Title: Staphylococcus aureus SAOUHSC_00485 (Hypoxanthine phosphoribosyltransferase)

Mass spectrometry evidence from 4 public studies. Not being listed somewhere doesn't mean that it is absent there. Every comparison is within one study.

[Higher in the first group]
- monensin-resistant mutant 3 vs susceptible parent strain [Staphylococcus aureus USA300 JE2 strains grown in Mueller-Hinton broth]: 1.4-fold (n=2)
- TiO2 nanotube surface vs plain 3D-printed titanium surface [Staphylococcus aureus NCTC 8325 bacteria adhered to 3D-printed Ti-6Al-4V ELI surfaces for 8 h]: quantified only in TiO2 nanotubes (n=3)

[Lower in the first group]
- A549 cell infection environment vs TSB medium [ciprofloxacin-resistant Staphylococcus aureus (strain NCTC 8325 background)]: 2.1-fold (n=3)

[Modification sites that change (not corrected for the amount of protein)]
- S178 phosphorylation (Q2G0R1): acidic pH 5.5 vs pH 7.4, wild type [Staphylococcus aureus NCTC 8325 cells]: 1.6-fold lower (n=4)